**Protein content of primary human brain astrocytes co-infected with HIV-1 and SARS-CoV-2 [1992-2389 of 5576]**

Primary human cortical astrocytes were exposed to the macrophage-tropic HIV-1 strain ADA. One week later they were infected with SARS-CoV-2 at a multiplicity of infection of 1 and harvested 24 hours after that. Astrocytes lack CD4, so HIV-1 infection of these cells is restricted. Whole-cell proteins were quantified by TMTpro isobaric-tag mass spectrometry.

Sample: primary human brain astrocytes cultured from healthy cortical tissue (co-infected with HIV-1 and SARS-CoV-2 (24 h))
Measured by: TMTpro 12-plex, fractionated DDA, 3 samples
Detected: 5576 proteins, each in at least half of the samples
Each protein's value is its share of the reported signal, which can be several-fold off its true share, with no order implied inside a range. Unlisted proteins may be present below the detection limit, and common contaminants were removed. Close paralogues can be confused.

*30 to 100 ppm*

| Symbol | Protein name |
| --- | --- |
| AARS2 | Alanine--tRNA ligase, mitochondrial |
| ABCA1 | Phospholipid-transporting ATPase ABCA1 |
| ABCC3 | ATP-binding cassette sub-family C member 3 |
| ABHD16A | Phosphatidylserine lipase ABHD16A |
| ACAT2 | Acetyl-CoA acetyltransferase, cytosolic |
| ACBD5 | Acyl-CoA-binding domain-containing protein 5 |
| ACOT8 | Acyl-coenzyme A thioesterase 8 |
| ACSF3 | Malonate--CoA ligase ACSF3, mitochondrial |
| ACTN3 | Alpha-actinin-3 |
| ACTR1A | Alpha-centractin |
| ADD3 | Gamma-adducin |
| ADNP | Activity-dependent neuroprotector homeobox protein |
| ADRM1 | Proteasomal ubiquitin receptor ADRM1 |
| ADSS2 | Adenylosuccinate synthetase isozyme 2 |
| AGPAT1 | 1-acyl-sn-glycerol-3-phosphate acyltransferase alpha |
| AGPAT3 | 1-acyl-sn-glycerol-3-phosphate acyltransferase gamma |
| AKAP8 | A-kinase anchor protein 8 |
| ALG1 | Chitobiosyldiphosphodolichol beta-mannosyltransferase |
| ANKFY1 | Rabankyrin-5 |
| ANKLE2 | Ankyrin repeat and LEM domain-containing protein 2 |
| ANXA7 | Annexin A7 |
| APOOL | MICOS complex subunit MIC27 |
| APRT | Adenine phosphoribosyltransferase |
| ARF3 | ADP-ribosylation factor 3 |
| ARFGAP1 | ADP-ribosylation factor GTPase-activating protein 1 |
| ARFIP1 | Arfaptin-1 |
| ARL1 | ADP-ribosylation factor-like protein 1 |
| ARL8A | ADP-ribosylation factor-like protein 8A |
| ARMC10 | Armadillo repeat-containing protein 10 |
| ARMCX1 | Armadillo repeat-containing X-linked protein 1 |
| ARMCX2 | Armadillo repeat-containing X-linked protein 2 |
| ARMCX3 | Armadillo repeat-containing X-linked protein 3 |
| ASAP2 | Arf-GAP with SH3 domain, ANK repeat and PH domain-containing protein 2 |
| ASCC3 | Activating signal cointegrator 1 complex subunit 3 |
| ASS1 | Argininosuccinate synthase |
| ATP5F1D | ATP synthase F(1) complex subunit delta, mitochondrial |
| ATP6AP2 | Renin receptor |
| ATRX | Transcriptional regulator ATRX |
| ATXN2 | Ataxin-2 |
| AUH | Methylglutaconyl-CoA hydratase, mitochondrial |
| BCAT2 | Branched-chain-amino-acid aminotransferase, mitochondrial |
| BDH1 | D-beta-hydroxybutyrate dehydrogenase, mitochondrial |
| BPNT1 | 3'(2'),5'-bisphosphate nucleotidase 1 |
| BST1 | ADP-ribosyl cyclase/cyclic ADP-ribose hydrolase 2 |
| CCDC134 | Coiled-coil domain-containing protein 134 |
| CCDC51 | Mitochondrial potassium channel |
| CCDC9B | Coiled-coil domain-containing protein 9B |
| CD274 | Programmed cell death 1 ligand 1 |
| CD81 | CD81 antigen |
| CDCP1 | CUB domain-containing protein 1 |
| CDK1 | Cyclin-dependent kinase 1 |
| CDS2 | Phosphatidate cytidylyltransferase 2 |
| CHMP1A | Charged multivesicular body protein 1a |
| CHMP6 | Charged multivesicular body protein 6 |
| CLCN3 | H(+)/Cl(-) exchange transporter 3 |
| CLCN7 | H(+)/Cl(-) exchange transporter 7 |
| CLIP1 | CAP-Gly domain-containing linker protein 1 |
| CLPP | ATP-dependent Clp protease proteolytic subunit, mitochondrial |
| CLTB | Clathrin light chain B |
| CNTNAP1 | Contactin-associated protein 1 |
| COPE | Coatomer subunit epsilon |
| COPS3 | COP9 signalosome complex subunit 3 |
| COPS5 | COP9 signalosome complex subunit 5 |
| CPSF3 | Cleavage and polyadenylation specificity factor subunit 3 |
| CRMP1 | Dihydropyrimidinase-related protein 1 |
| CSNK1A1 | Casein kinase I isoform alpha |
| CSNK2B | Casein kinase II subunit beta |
| CSTF1 | Cleavage stimulation factor subunit 1 |
| CTBS | Di-N-acetylchitobiase |
| CTSF | Cathepsin F |
| CUL3 | Cullin-3 |
| CYP20A1 | Cytochrome P450 20A1 |
| DAB2 | Disabled homolog 2 |
| DAD1 | Dolichyl-diphosphooligosaccharide--protein glycosyltransferase subunit DAD1 |
| DAP3 | Small ribosomal subunit protein mS29 |
| DDT | D-dopachrome decarboxylase |
| DHCR7 | 7-dehydrocholesterol reductase |
| DHRS1 | Dehydrogenase/reductase SDR family member 1 |
| DHRS7B | Dehydrogenase/reductase SDR family member 7B |
| DIABLO | Diablo IAP-binding mitochondrial protein |
| DIAPH1 | Protein diaphanous homolog 1 |
| DNAJA3 | DnaJ homolog subfamily A member 3, mitochondrial |
| DNAJC7 | DnaJ homolog subfamily C member 7 |
| DRG1 | Developmentally-regulated GTP-binding protein 1 |
| DTD1 | D-aminoacyl-tRNA deacylase 1 |
| DYNC1LI1 | Cytoplasmic dynein 1 light intermediate chain 1 |
| DYNLL2 | Dynein light chain 2, cytoplasmic |
| EDC4 | Enhancer of mRNA-decapping protein 4 |
| EFEMP1 | EGF-containing fibulin-like extracellular matrix protein 1 |
| EGFR | Epidermal growth factor receptor |
| EIF4G3 | Eukaryotic translation initiation factor 4 gamma 3 |
| ELAC2 | Zinc phosphodiesterase ELAC protein 2 |
| ELMOD2 | ELMO domain-containing protein 2 |
| EMC3 | ER membrane protein complex subunit 3 |
| EMILIN1 | EMILIN-1 |
| ENO3 | Beta-enolase |
| EOGT | EGF domain-specific O-linked N-acetylglucosamine transferase |
| EPDR1 | Mammalian ependymin-related protein 1 |
| EPN1 | Epsin-1 |
| EPS15 | Epidermal growth factor receptor substrate 15 |
| ERC1 | ELKS/Rab6-interacting/CAST family member 1 |
| EXOC4 | Exocyst complex component 4 |
| EXOC7 | Exocyst complex component 7 |
| F11R | Junctional adhesion molecule A |
| FAM210B | Protein FAM210B, mitochondrial |
| FARSA | Phenylalanine--tRNA ligase alpha subunit |
| FGF2 | Fibroblast growth factor 2 |
| FHL1 | Four and a half LIM domains protein 1 |
| FIS1 | Mitochondrial fission 1 protein |
| FNBP1L | Formin-binding protein 1-like |
| FNDC3A | Fibronectin type-III domain-containing protein 3A |
| GADD45GIP1 | Large ribosomal subunit protein mL64 |
| GAK | Cyclin-G-associated kinase |
| GALNS | N-acetylgalactosamine-6-sulfatase |
| GALNT1 | Polypeptide N-acetylgalactosaminyltransferase 1 |
| GAPVD1 | GTPase-activating protein and VPS9 domain-containing protein 1 |
| GBP2 | Guanylate-binding protein 2 |
| GCAT | 2-amino-3-ketobutyrate coenzyme A ligase, mitochondrial |
| GCC2 | GRIP and coiled-coil domain-containing protein 2 |
| GCDH | Glutaryl-CoA dehydrogenase, mitochondrial |
| GFPT1 | Glutamine--fructose-6-phosphate aminotransferase [isomerizing] 1 |
| GFPT2 | Glutamine--fructose-6-phosphate aminotransferase [isomerizing] 2 |
| GGCX | Vitamin K-dependent gamma-carboxylase |
| GHITM | Growth hormone-inducible transmembrane protein |
| GLA | Alpha-galactosidase A |
| GMPR2 | GMP reductase 2 |
| GNB1 | Guanine nucleotide-binding protein G(I)/G(S)/G(T) subunit beta-1 |
| GNL2 | Nucleolar GTP-binding protein 2 |
| GOLGA3 | Golgin subfamily A member 3 |
| GOLGA5 | Golgin subfamily A member 5 |
| GOLM2 | Protein GOLM2 |
| GOSR1 | Golgi SNAP receptor complex member 1 |
| GOT1 | Aspartate aminotransferase, cytoplasmic |
| GRAMD1A | Protein Aster-A |
| GRN | Progranulin |
| GTF2F1 | General transcription factor IIF subunit 1 |
| GTF2F2 | General transcription factor IIF subunit 2 |
| H2BC26 | Histone H2B type 3-B |
| H3-3A | Histone H3.3 |
| HDAC2 | Histone deacetylase 2 |
| HIP1 | Huntingtin-interacting protein 1 |
| HK2 | Hexokinase-2 |
| HLA-DPA1 | HLA class II histocompatibility antigen, DP alpha 1 chain |
| HLA-F | HLA class I histocompatibility antigen, alpha chain F |
| HMGB3 | High mobility group protein B3 |
| HNRNPLL | Heterogeneous nuclear ribonucleoprotein L-like |
| HS2ST1 | Heparan sulfate 2-O-sulfotransferase 1 |
| HTATIP2 | Protein HTATIP2 |
| IDH3G | Isocitrate dehydrogenase [NAD] subunit gamma, mitochondrial |
| IFIT1 | Antiviral innate immune response effector IFIT1 |
| IGF1R | Insulin-like growth factor 1 receptor |
| INTS3 | Integrator complex subunit 3 |
| IST1 | IST1 homolog |
| ITPR2 | Inositol 1,4,5-trisphosphate-gated calcium channel ITPR2 |
| ITSN1 | Intersectin-1 |
| IWS1 | Protein IWS1 homolog |
| KPNA6 | Importin subunit alpha-7 |
| KYAT3 | Kynurenine--oxoglutarate transaminase 3 |
| LAMTOR3 | Ragulator complex protein LAMTOR3 |
| LANCL1 | Glutathione S-transferase LANCL1 |
| LAS1L | Ribosomal biogenesis protein LAS1L |
| LCLAT1 | Lysocardiolipin acyltransferase 1 |
| LEMD3 | Inner nuclear membrane protein Man1 |
| LIG3 | DNA ligase 3 |
| LIN7C | Protein lin-7 homolog C |
| LIPA | Lysosomal acid lipase/cholesteryl ester hydrolase |
| LLGL1 | Lethal(2) giant larvae protein homolog 1 |
| LMAN2L | VIP36-like protein |
| LNPK | Endoplasmic reticulum junction formation protein lunapark |
| LSM2 | U6 snRNA-associated Sm-like protein LSm2 |
| LSM8 | U6 snRNA-associated Sm-like protein LSm8 |
| LYAR | Cell growth-regulating nucleolar protein |
| LYPLA2 | Acyl-protein thioesterase 2 |
| MAN1B1 | Endoplasmic reticulum mannosyl-oligosaccharide 1,2-alpha-mannosidase |
| MAP1LC3B | Microtubule-associated protein 1 light chain 3 beta |
| MAP2K1 | Dual specificity mitogen-activated protein kinase kinase 1 |
| MAP7D1 | MAP7 domain-containing protein 1 |
| MAPK1 | Mitogen-activated protein kinase 1 |
| MCCC1 | Methylcrotonoyl-CoA carboxylase subunit alpha, mitochondrial |
| MECR | Enoyl-[acyl-carrier-protein] reductase, mitochondrial |
| METAP2 | Methionine aminopeptidase 2 |
| MFF | Mitochondrial fission factor |
| MGAT1 | Alpha-1,3-mannosyl-glycoprotein 2-beta-N-acetylglucosaminyltransferase |
| MGAT2 | Alpha-1,6-mannosyl-glycoprotein 2-beta-N-acetylglucosaminyltransferase |
| MIA2 | Melanoma inhibitory activity protein 2 |
| MIPEP | Mitochondrial intermediate peptidase |
| MPHOSPH10 | U3 small nucleolar ribonucleoprotein protein MPP10 |
| MRPL3 | Large ribosomal subunit protein uL3m |
| MRPL30 | Large ribosomal subunit protein uL30m |
| MRPL38 | Large ribosomal subunit protein mL38 |
| MRPL40 | Large ribosomal subunit protein mL40 |
| MRPL41 | Large ribosomal subunit protein mL41 |
| MRPL48 | Large ribosomal subunit protein mL48 |
| MRPS16 | Small ribosomal subunit protein bS16m |
| MRPS26 | Small ribosomal subunit protein mS26 |
| MRPS27 | Small ribosomal subunit protein mS27 |
| MRPS31 | Small ribosomal subunit protein mS31 |
| MRPS33 | Small ribosomal subunit protein mS33 |
| MRPS35 | Small ribosomal subunit protein mS35 |
| MRPS6 | Small ribosomal subunit protein bS6m |
| MRTO4 | mRNA turnover protein 4 homolog |
| MSI2 | RNA-binding protein Musashi homolog 2 |
| MT-CO1 | Cytochrome c oxidase subunit 1 |
| MTA1 | Metastasis-associated protein MTA1 |
| MTAP | S-methyl-5'-thioadenosine phosphorylase |
| MTX2 | Metaxin-2 |
| MXRA5 | Matrix-remodeling-associated protein 5 |
| MYADM | Myeloid-associated differentiation marker |
| MYO9B | Unconventional myosin-IXb |
| NAE1 | NEDD8-activating enzyme E1 regulatory subunit |
| NAGA | Alpha-N-acetylgalactosaminidase |
| NARS2 | Asparaginyl-tRNA synthetase |
| NAXE | NAD(P)H-hydrate epimerase |
| NCOA5 | Nuclear receptor coactivator 5 |
| NDUFA2 | NADH dehydrogenase [ubiquinone] 1 alpha subcomplex subunit 2 |
| NDUFB5 | NADH dehydrogenase [ubiquinone] 1 beta subcomplex subunit 5, mitochondrial |
| NELFB | Negative elongation factor B |
| NELFCD | Negative elongation factor C/D |
| NENF | Neudesin |
| NFKB2 | Nuclear factor NF-kappa-B p100 subunit |
| NFS1 | Cysteine desulfurase |
| NHP2 | H/ACA ribonucleoprotein complex subunit 2 |
| NID1 | Nidogen-1 |
| NIT2 | Omega-amidase NIT2 |
| NOC2L | Nucleolar complex protein 2 homolog |
| NOL7 | U3 small nucleolar RNA-associated protein NOL7 |
| NQO1 | NAD(P)H dehydrogenase [quinone] 1 |
| NRAS | GTPase NRas |
| NTPCR | Cancer-related nucleoside-triphosphatase |
| NUCKS1 | Nuclear ubiquitous casein and cyclin-dependent kinase substrate 1 |
| NUDT9 | ADP-ribose pyrophosphatase, mitochondrial |
| NUFIP2 | FMR1-interacting protein NUFIP2 |
| NUP153 | Nuclear pore complex protein Nup153 |
| NUP50 | Nuclear pore complex protein Nup50 |
| NUP62 | Nuclear pore glycoprotein p62 |
| NUP85 | Nuclear pore complex protein Nup85 |
| NUP88 | Nuclear pore complex protein Nup88 |
| NXF1 | Nuclear RNA export factor 1 |
| OAS3 | 2'-5'-oligoadenylate synthase 3 |
| OGA | Protein O-GlcNAcase |
| OGT | UDP-N-acetylglucosamine--peptide N-acetylglucosaminyltransferase 110 kDa subunit |
| OPTN | Optineurin |
| OS9 | Protein OS-9 |
| OSBP | Oxysterol-binding protein 1 |
| OSTF1 | Osteoclast-stimulating factor 1 |
| OXSR1 | Serine/threonine-protein kinase OSR1 |
| PACSIN3 | Protein kinase C and casein kinase substrate in neurons protein 3 |
| PAF1 | RNA polymerase II-associated factor 1 homolog |
| PALM | Paralemmin-1 |
| PAM | Peptidyl-glycine alpha-amidating monooxygenase |
| PARP14 | Protein mono-ADP-ribosyltransferase PARP14 |
| PBRM1 | Protein polybromo-1 |
| PCCB | Propionyl-CoA carboxylase beta chain, mitochondrial |
| PDCD10 | Programmed cell death protein 10 |
| PDK3 | [Pyruvate dehydrogenase (acetyl-transferring)] kinase isozyme 3, mitochondrial |
| PEX11B | Peroxisomal membrane protein 11B |
| PGM2 | Phosphopentomutase |
| PGM3 | Phosphoacetylglucosamine mutase |
| PHLDB1 | Pleckstrin homology-like domain family B member 1 |
| PI4KA | Phosphatidylinositol 4-kinase alpha |
| PIK3C2A | Phosphatidylinositol 4-phosphate 3-kinase C2 domain-containing subunit alpha |
| PLSCR1 | Phospholipid scramblase 1 |
| PLSCR3 | Phospholipid scramblase 3 |
| PLXNA3 | Plexin-A3 |
| PLXND1 | Plexin-D1 |
| PNP | Purine nucleoside phosphorylase |
| POGZ | Pogo transposable element with ZNF domain |
| POLR2C | DNA-directed RNA polymerase II subunit RPB3 |
| POLR2E | DNA-directed RNA polymerases I, II, and III subunit RPABC1 |
| PPFIBP1 | Liprin-beta-1 |
| PPIC | Peptidyl-prolyl cis-trans isomerase C |
| PPIG | Peptidyl-prolyl cis-trans isomerase G |
| PPIL1 | Peptidyl-prolyl cis-trans isomerase-like 1 |
| PPL | Periplakin |
| PPME1 | Protein phosphatase methylesterase 1 |
| PPP1CB | Serine/threonine-protein phosphatase PP1-beta catalytic subunit |
| PPP1R12C | Protein phosphatase 1 regulatory subunit 12C |
| PPP1R7 | Protein phosphatase 1 regulatory subunit 7 |
| PPP1R8 | Nuclear inhibitor of protein phosphatase 1 |
| PPP1R9B | Neurabin-2 |
| PPP6C | Serine/threonine-protein phosphatase 6 catalytic subunit |
| PREB | Guanine nucleotide-exchange factor SEC12 |
| PRKAG1 | 5'-AMP-activated protein kinase subunit gamma-1 |
| PRMT5 | Protein arginine N-methyltransferase 5 |
| PRPS1 | Ribose-phosphate pyrophosphokinase 1 |
| PSAT1 | Phosphoserine aminotransferase |
| PSMB9 | Proteasome subunit beta type-9 |
| PTPA | Serine/threonine-protein phosphatase 2A activator |
| PTPN23 | Tyrosine-protein phosphatase non-receptor type 23 |
| PTRH2 | Peptidyl-tRNA hydrolase 2, mitochondrial |
| PTTG1IP | Pituitary tumor-transforming gene 1 protein-interacting protein |
| PXN | Paxillin |
| RAB11FIP5 | Rab11 family-interacting protein 5 |
| RAB34 | Ras-related protein Rab-34 |
| RAB3GAP1 | Rab3 GTPase-activating protein catalytic subunit |
| RAB5A | Ras-related protein Rab-5A |
| RABL3 | Rab-like protein 3 |
| RBM27 | RNA-binding protein 27 |
| RBM28 | RNA-binding protein 28 |
| RFLNA | Refilin-A |
| RHEB | GTP-binding protein Rheb |
| RNPEP | Aminopeptidase B |
| ROCK2 | Rho-associated protein kinase 2 |
| RP2 | Protein XRP2 |
| RPA2 | Replication protein A 32 kDa subunit |
| RPF2 | Ribosome production factor 2 homolog |
| RPL22L1 | Ribosomal protein eL22-like |
| RPL37 | Large ribosomal subunit protein eL37 |
| RPS27 | Small ribosomal subunit protein eS27 |
| RPS4Y1 | Small ribosomal subunit protein eS4, Y isoform 1 |
| RRS1 | Ribosome biogenesis regulatory protein homolog |
| RTN1 | Reticulon-1 |
| SARS2 | Serine--tRNA ligase, mitochondrial |
| SCAMP4 | Secretory carrier-associated membrane protein 4 |
| SDHC | Succinate dehydrogenase cytochrome b560 subunit, mitochondrial |
| SEC24D | Protein transport protein Sec24D |
| SELENOS | Selenoprotein S |
| SEMA3C | Semaphorin-3C |
| SEPTIN8 | Septin-8 |
| SF3B6 | Splicing factor 3B subunit 6 |
| SH3BP4 | SH3 domain-binding protein 4 |
| SH3GLB2 | Endophilin-B2 |
| SIL1 | Nucleotide exchange factor SIL1 |
| SIN3A | Paired amphipathic helix protein Sin3a |
| SLC27A4 | Long-chain fatty acid transport protein 4 |
| SLC30A7 | Zinc transporter 7 |
| SLC35B2 | Adenosine 3'-phospho 5'-phosphosulfate transporter 1 |
| SLC39A10 | Zinc transporter ZIP10 |
| SLC39A14 | Metal cation symporter ZIP14 |
| SLC4A1AP | Kanadaptin |
| SLC7A5 | Large neutral amino acids transporter small subunit 1 |
| SLK | STE20-like serine/threonine-protein kinase |
| SMC6 | Structural maintenance of chromosomes protein 6 |
| SNAP23 | Synaptosomal-associated protein 23 |
| SNRPC | U1 small nuclear ribonucleoprotein C |
| SNRPF | Small nuclear ribonucleoprotein F |
| SNX12 | Sorting nexin-12 |
| SNX18 | Sorting nexin-18 |
| SNX5 | Sorting nexin-5 |
| SPATS2L | SPATS2-like protein |
| SQOR | Sulfide:quinone oxidoreductase, mitochondrial |
| SQSTM1 | Sequestosome-1 |
| SRI | Sorcin |
| STBD1 | Starch-binding domain-containing protein 1 |
| STK10 | Serine/threonine-protein kinase 10 |
| STUB1 | E3 ubiquitin-protein ligase CHIP |
| STX16 | Syntaxin-16 |
| STX5 | Syntaxin-5 |
| SWAP70 | Switch-associated protein 70 |
| TBCB | Tubulin-folding cofactor B |
| TBL3 | Transducin beta-like protein 3 |
| TEX10 | Testis-expressed protein 10 |
| TGFB1I1 | Transforming growth factor beta-1-induced transcript 1 protein |
| TGFB2 | Transforming growth factor beta-2 proprotein |
| TIAL1 | Nucleolysin TIAR |
| TM9SF1 | Transmembrane 9 superfamily member 1 |
| TMBIM6 | Bax inhibitor 1 |
| TMEM109 | Voltage-gated monoatomic cation channel TMEM109 |
| TMEM11 | Transmembrane protein 11, mitochondrial |
| TMEM201 | Transmembrane protein 201 |
| TMEM230 | Transmembrane protein 230 |
| TMEM87A | Transmembrane protein 87A |
| TNS1 | Tensin-1 |
| TOM1L2 | TOM1-like protein 2 |
| TOMM34 | Mitochondrial import receptor subunit TOM34 |
| TRAM1 | Translocating chain-associated membrane protein 1 |
| TRIO | Triple functional domain protein |
| TRIP11 | Thyroid receptor-interacting protein 11 |
| TTLL12 | Tubulin--tyrosine ligase-like protein 12 |
| TUBB2B | Tubulin beta-2B chain |
| TXNDC17 | Thioredoxin domain-containing protein 17 |
| UBA52 | Ubiquitin-ribosomal protein eL40 fusion protein |
| UBE2J1 | Ubiquitin-conjugating enzyme E2 J1 |
| UBE4A | Ubiquitin conjugation factor E4 A |
| UFD1 | Ubiquitin recognition factor in ER-associated degradation protein 1 |
| UTP20 | Small subunit processome component 20 homolog |
| VIRMA | Protein virilizer homolog |
| VPS13C | Intermembrane lipid transfer protein VPS13C |
| VPS4B | Vacuolar protein sorting-associated protein 4B |
| VTI1B | Vesicle transport through interaction with t-SNAREs homolog 1B |
| WBP11 | WW domain-binding protein 11 |
| WDFY1 | WD repeat and FYVE domain-containing protein 1 |
| WDR26 | WD repeat-containing protein 26 |
| WDR3 | WD repeat-containing protein 3 |
| WDR43 | WD repeat-containing protein 43 |
| WLS | Protein wntless homolog |
| WNK1 | Serine/threonine-protein kinase WNK1 |
| WTAP | Pre-mRNA-splicing regulator WTAP |
| XAB2 | Pre-mRNA-splicing factor SYF1 |
| XPNPEP3 | Xaa-Pro aminopeptidase 3 |
| XRCC1 | DNA repair protein XRCC1 |
| XXYLT1 | Xyloside xylosyltransferase 1 |
| YARS2 | Tyrosine--tRNA ligase, mitochondrial |
| YKT6 | Synaptobrevin homolog YKT6 |
| YY1 | Transcriptional repressor protein YY1 |
| ZC3H14 | Zinc finger CCCH domain-containing protein 14 |
| ZMAT2 | Zinc finger matrin-type protein 2 |
| ZNF207 | BUB3-interacting and GLEBS motif-containing protein ZNF207 |